PIP2 36:1

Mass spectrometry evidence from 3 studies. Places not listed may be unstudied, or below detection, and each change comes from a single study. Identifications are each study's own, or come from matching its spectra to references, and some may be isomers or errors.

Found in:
- A549-ACE2 cells (Homo sapiens) | 1 study
- brain (Mus musculus) | 1 study
- lung (Mus musculus) | 1 study
- skeletal muscle (Mus musculus) | 1 study
- small intestine (Mus musculus) | 1 study
- stomach (Mus musculus) | 1 study
- embryonic fibroblasts (Mus musculus) | 1 study
- cerebral cortex (Mus musculus) | 1 study
- embryonic brain hemisphere (Mus musculus) | 1 study

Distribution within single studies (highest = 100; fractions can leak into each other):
- Mus musculus: brain 100, lung 10, stomach 8, small intestine 6, down to white adipose tissue 1

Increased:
- Mboat7 knockout vs heterozygous, at E11.5 [embryonic brain cortex of C57BL/6N mice]: 4.7x (n=3)
- Mboat7 knockout vs heterozygous, at E12.5 [embryonic brain cortex of C57BL/6N mice]: 3.6x (n=3)
- neural-specific (Sox1-Cre) Mboat7 knockout vs Sox1-Cre heterozygous, at E12.5 [embryonic brain cortex of C57BL/6N mice]: 2.9x (n=4)
- Mboat7 knockout vs heterozygous, at E13.5 [embryonic brain cortex of C57BL/6N mice]: 5.8x (n=6); this study has 2 more such comparisons
- LPIAT1 knockout vs wild type [immortalized mouse embryonic fibroblasts]: 2.3x (n=8)

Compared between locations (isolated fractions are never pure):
- liver vs brain [Mus musculus]: 48x lower (n=3)
- white adipose tissue vs liver [Mus musculus]: 5.3x lower (n=3)